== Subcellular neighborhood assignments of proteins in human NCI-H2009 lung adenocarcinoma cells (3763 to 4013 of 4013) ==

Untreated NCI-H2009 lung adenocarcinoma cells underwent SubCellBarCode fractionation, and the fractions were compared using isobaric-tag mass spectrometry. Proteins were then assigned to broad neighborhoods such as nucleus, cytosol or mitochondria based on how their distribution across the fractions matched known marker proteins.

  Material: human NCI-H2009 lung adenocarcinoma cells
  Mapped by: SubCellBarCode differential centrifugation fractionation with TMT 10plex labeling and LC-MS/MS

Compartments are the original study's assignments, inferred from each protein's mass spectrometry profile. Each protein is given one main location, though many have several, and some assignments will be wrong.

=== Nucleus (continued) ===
  XPC – DNA repair protein complementing XP-C cells
  XRCC1 – DNA repair protein XRCC1
  XRCC2 – DNA repair protein XRCC2
  XRCC4 – DNA repair protein XRCC4
  XRCC5 – X-ray repair cross-complementing protein 5
  XRCC6 – X-ray repair cross-complementing protein 6
  YAF2 – YY1-associated factor 2
  YBX1 – Y-box-binding protein 1
  YBX2 – Y-box-binding protein 2
  YBX3 – Y-box-binding protein 3
  YEATS4 – YEATS domain-containing protein 4
  YLPM1 – YLP motif-containing protein 1
  YTHDC1 – YTH domain-containing protein 1
  YTHDC2 – 3'-5' RNA helicase YTHDC2 [UniProt gives cytoplasm and perinuclear region]
  YY1 – Transcriptional repressor protein YY1
  YY1AP1 – YY1-associated protein 1
  YY2 – Transcription factor YY2
  ZBED1 – E3 SUMO-protein ligase ZBED1
  ZBED6 – Zinc finger BED domain-containing protein 6
  ZBTB1 – Zinc finger and BTB domain-containing protein 1
  ZBTB10 – Zinc finger and BTB domain-containing protein 10
  ZBTB14 – Zinc finger and BTB domain-containing protein 14
  ZBTB17 – Zinc finger and BTB domain-containing protein 17
  ZBTB18 – Zinc finger and BTB domain-containing protein 18
  ZBTB21 – Zinc finger and BTB domain-containing protein 21
  ZBTB24 – Zinc finger and BTB domain-containing protein 24
  ZBTB33 – Transcriptional regulator Kaiso
  ZBTB38 – Zinc finger and BTB domain-containing protein 38
  ZBTB4 – Zinc finger and BTB domain-containing protein 4
  ZBTB40 – Zinc finger and BTB domain-containing protein 40
  ZBTB41 – Zinc finger and BTB domain-containing protein 41
  ZBTB43 – Zinc finger and BTB domain-containing protein 43
  ZBTB44 – Zinc finger and BTB domain-containing protein 44
  ZBTB46 – Zinc finger and BTB domain-containing protein 46
  ZBTB48 – Zinc finger and BTB domain-containing protein 48
  ZBTB49 – Zinc finger and BTB domain-containing protein 49
  ZBTB5 – Zinc finger and BTB domain-containing protein 5
  ZBTB6 – Zinc finger and BTB domain-containing protein 6
  ZBTB7A – Zinc finger and BTB domain-containing protein 7A
  ZBTB8A – Zinc finger and BTB domain-containing protein 8A
  ZBTB9 – Zinc finger and BTB domain-containing protein 9
  ZC3H10 – Zinc finger CCCH domain-containing protein 10
  ZC3H18 – Zinc finger CCCH domain-containing protein 18
  ZC3H3 – Zinc finger CCCH domain-containing protein 3
  ZC3H4 – Zinc finger CCCH domain-containing protein 4
  ZC3H6 – Zinc finger CCCH domain-containing protein 6
  ZC3H8 – Zinc finger CCCH domain-containing protein 8
  ZC3HC1 – Zinc finger C3HC-type protein 1
  ZCCHC17 – Zinc finger CCHC domain-containing protein 17
  ZCCHC3 – Zinc finger CCHC domain-containing protein 3 [UniProt gives cytoplasm]
  ZCCHC4 – rRNA N(6)-adenosine-methyltransferase ZCCHC4
  ZCCHC6 – ZCCHC6 protein
  ZCCHC7 – Zinc finger CCHC domain-containing protein 7
  ZCCHC8 – Zinc finger CCHC domain-containing protein 8
  ZCRB1 – Zinc finger CCHC-type and RNA-binding motif-containing protein 1
  ZDBF2 – DBF4-type zinc finger-containing protein 2
  ZFAND3 – AN1-type zinc finger protein 3
  ZFAT – Zinc finger protein ZFAT
  ZFC3H1 – Zinc finger C3H1 domain-containing protein
  ZFHX3 – Zinc finger homeobox protein 3
  ZFHX4 – Zinc finger homeobox protein 4
  ZFP3 – Zinc finger protein 3 homolog
  ZFP30 – Zinc finger protein 30 homolog
  ZFP37 – Zinc finger protein 37 homolog
  ZFP64 – Zinc finger protein 64
  ZFP82 – Zinc finger protein 82 homolog
  ZFP90 – Zinc finger protein 90 homolog
  ZFP91 – E3 ubiquitin-protein ligase ZFP91
  ZFR – Zinc finger RNA-binding protein
  ZFX – Zinc finger X-chromosomal protein
  ZFYVE21 – Zinc finger FYVE domain-containing protein 21 [UniProt gives cell junction and focal adhesion]
  ZGPAT – Zinc finger CCCH-type with G patch domain-containing protein
  ZGRF1 – 5'-3' DNA helicase ZGRF1
  ZHX1 – Zinc fingers and homeoboxes protein 1
  ZHX2 – Zinc fingers and homeoboxes protein 2
  ZHX3 – Zinc fingers and homeoboxes protein 3
  ZIK1 – Zinc finger protein interacting with ribonucleoprotein K
  ZKSCAN8 – Zinc finger protein with KRAB and SCAN domains 8
  ZMAT2 – Zinc finger matrin-type protein 2
  ZMAT3 – Zinc finger matrin-type protein 3
  ZMIZ1 – Zinc finger MIZ domain-containing protein 1
  ZMIZ2 – Zinc finger MIZ domain-containing protein 2
  ZMYM1 – Zinc finger MYM-type protein 1
  ZMYM2 – Zinc finger MYM-type protein 2
  ZMYM3 – Zinc finger MYM-type protein 3
  ZMYM4 – Zinc finger MYM-type protein 4
  ZMYM6 – Zinc finger MYM-type protein 6
  ZMYND11 – Zinc finger MYND domain-containing protein 11
  ZMYND8 – MYND-type zinc finger-containing chromatin reader ZMYND8
  ZNF100 – Zinc finger protein 100
  ZNF101 – Zinc finger protein 101
  ZNF114 – Zinc finger protein 114
  ZNF117 – Zinc finger protein 117
  ZNF12 – Zinc finger protein 12
  ZNF121 – Zinc finger protein 121
  ZNF124 – Zinc finger protein 124
  ZNF131 – Zinc finger protein 131
  ZNF136 – Zinc finger protein 136
  ZNF14 – Zinc finger protein 14
  ZNF142 – Zinc finger protein 142
  ZNF143 – Zinc finger protein 143
  ZNF146 – Zinc finger protein OZF
  ZNF148 – Zinc finger protein 148
  ZNF165 – Zinc finger protein 165
  ZNF169 – Zinc finger protein 169
  ZNF184 – Zinc finger protein 184
  ZNF185 – Zinc finger protein 185 [UniProt gives cytoplasm and cytoskeleton]
  ZNF189 – Zinc finger protein 189
  ZNF20 – Zinc finger protein 20
  ZNF200 – Zinc finger protein 200
  ZNF205 – Transcriptional repressor RHIT
  ZNF207 – BUB3-interacting and GLEBS motif-containing protein ZNF207
  ZNF212 – Zinc finger protein 212
  ZNF217 – Zinc finger protein 217
  ZNF22 – Zinc finger protein 22
  ZNF239 – Zinc finger protein 239
  ZNF24 – Zinc finger protein 24
  ZNF250 – Zinc finger protein 250
  ZNF264 – Zinc finger protein 264
  ZNF267 – Zinc finger protein 267
  ZNF268 – Zinc finger protein 268
  ZNF275 – Zinc finger protein 275
  ZNF276 – Zinc finger protein 276
  ZNF28 – Zinc finger protein 28
  ZNF280C – Zinc finger protein 280C
  ZNF280D – Zinc finger protein 280D
  ZNF282 – Zinc finger protein 282
  ZNF292 – Zinc finger protein 292
  ZNF3 – Zinc finger protein 3
  ZNF302 – Zinc finger protein 302
  ZNF318 – Zinc finger protein 318
  ZNF319 – Zinc finger protein 319
  ZNF326 – DBIRD complex subunit ZNF326
  ZNF331 – Zinc finger protein 331
  ZNF335 – Zinc finger protein 335
  ZNF34 – Zinc finger protein 34
  ZNF341 – Zinc finger protein 341
  ZNF346 – Zinc finger protein 346
  ZNF354A – Zinc finger protein 354A
  ZNF367 – Zinc finger protein 367
  ZNF384 – Zinc finger protein 384
  ZNF385A – Zinc finger protein 385A
  ZNF398 – Zinc finger protein 398
  ZNF407 – Zinc finger protein 407
  ZNF410 – Zinc finger protein 410
  ZNF414 – Zinc finger protein 414
  ZNF430 – Zinc finger protein 430
  ZNF440 – Zinc finger protein 440
  ZNF444 – Zinc finger protein 444
  ZNF445 – Zinc finger protein 445
  ZNF45 – Zinc finger protein 45
  ZNF451 – E3 SUMO-protein ligase ZNF451
  ZNF462 – Zinc finger protein 462
  ZNF468 – Zinc finger protein 468
  ZNF48 – Zinc finger protein 48
  ZNF483 – Zinc finger protein 483
  ZNF484 – Zinc finger protein 484
  ZNF485 – Zinc finger protein 485
  ZNF490 – Zinc finger protein 490
  ZNF496 – Zinc finger protein 496
  ZNF503 – Zinc finger protein 503
  ZNF506 – Zinc finger protein 506
  ZNF507 – Zinc finger protein 507
  ZNF511 – Zinc finger protein 511
  ZNF512 – Zinc finger protein 512
  ZNF512B – Zinc finger protein 512B
  ZNF513 – Zinc finger protein 513
  ZNF516 – Zinc finger protein 516
  ZNF518A – Zinc finger protein 518A
  ZNF525 – Zinc finger protein 525
  ZNF550 – Zinc finger protein 550
  ZNF556 – Zinc finger protein 556
  ZNF561 – Zinc finger protein 561
  ZNF562 – Zinc finger protein 562
  ZNF563 – Zinc finger protein 563
  ZNF566 – Zinc finger protein 566
  ZNF567 – Zinc finger protein 567
  ZNF57 – Zinc finger protein 57
  ZNF574 – Zinc finger protein 574
  ZNF578 – Zinc finger protein 578
  ZNF579 – Zinc finger protein 579
  ZNF581 – Zinc finger protein 581
  ZNF587 – Zinc finger protein 587
  ZNF593 – Zinc finger protein 593
  ZNF597 – Zinc finger protein 597
  ZNF598 – E3 ubiquitin-protein ligase ZNF598 [UniProt gives cytoplasm and cytosol]
  ZNF606 – Zinc finger protein 606
  ZNF607 – Zinc finger protein 607
  ZNF608 – Zinc finger protein 608
  ZNF609 – Zinc finger protein 609
  ZNF616 – Zinc finger protein 616
  ZNF618 – Zinc finger protein 618
  ZNF627 – Zinc finger protein 627
  ZNF628 – Zinc finger protein 628
  ZNF629 – Zinc finger protein 629
  ZNF638 – Zinc finger protein 638
  ZNF639 – Zinc finger protein 639
  ZNF646 – Zinc finger protein 646
  ZNF649 – Zinc finger protein 649
  ZNF653 – Zinc finger protein 653
  ZNF654 – Zinc finger protein 654
  ZNF664 – Zinc finger protein 664
  ZNF667 – Zinc finger protein 667
  ZNF669 – Zinc finger protein 669
  ZNF675 – Zinc finger protein 675
  ZNF688 – Zinc finger protein 688
  ZNF689 – Transcriptional regulator SEHBP
  ZNF691 – Zinc finger protein 691
  ZNF710 – Zinc finger protein 710
  ZNF740 – Zinc finger protein 740
  ZNF746 – Zinc finger protein 746
  ZNF761 – Zinc finger protein 761
  ZNF765 – Zinc finger protein 765
  ZNF766 – Zinc finger protein 766
  ZNF768 – Zinc finger protein 768
  ZNF77 – Zinc finger protein 77
  ZNF770 – Zinc finger protein 770
  ZNF771 – Zinc finger protein 771
  ZNF773 – Zinc finger protein 773
  ZNF787 – Zinc finger protein 787
  ZNF8 – Zinc finger protein 8
  ZNF800 – Zinc finger protein 800
  ZNF805 – Zinc finger protein 805
  ZNF823 – Zinc finger protein 823
  ZNF827 – Zinc finger protein 827
  ZNF829 – Zinc finger protein 829
  ZNF830 – Zinc finger protein 830
  ZNF836 – Zinc finger protein 836
  ZNF84 – Zinc finger protein 84
  ZNF844 – Zinc finger protein 844
  ZNF845 – Zinc finger protein 845
  ZNF852 – Zinc finger protein 852
  ZNF878 – Zinc finger protein 878
  ZNF93 – Zinc finger protein 93
  ZNHIT1 – Zinc finger HIT domain-containing protein 1
  ZNHIT6 – Box C/D snoRNA protein 1
  ZRANB2 – Zinc finger Ran-binding domain-containing protein 2
  ZRANB3 – DNA annealing helicase and endonuclease ZRANB3
  ZRSR2 – U2 small nuclear ribonucleoprotein auxiliary factor 35 kDa subunit-related protein 2
  ZSCAN12 – Zinc finger and SCAN domain-containing protein 12
  ZSCAN18 – Zinc finger and SCAN domain-containing protein 18
  ZSCAN20 – Zinc finger and SCAN domain-containing protein 20
  ZSCAN21 – Zinc finger and SCAN domain-containing protein 21
  ZSCAN26 – Zinc finger and SCAN domain-containing protein 26
  ZSCAN29 – Zinc finger and SCAN domain-containing protein 29
  ZSCAN30 – Zinc finger and SCAN domain-containing protein 30
  ZSCAN31 – Zinc finger and SCAN domain-containing protein 31
  ZSWIM6 – Zinc finger SWIM domain-containing protein 6
  ZSWIM9 – Uncharacterized protein ZSWIM9
  ZXDC – Zinc finger protein ZXDC
  ZZZ3 – ZZ-type zinc finger-containing protein 3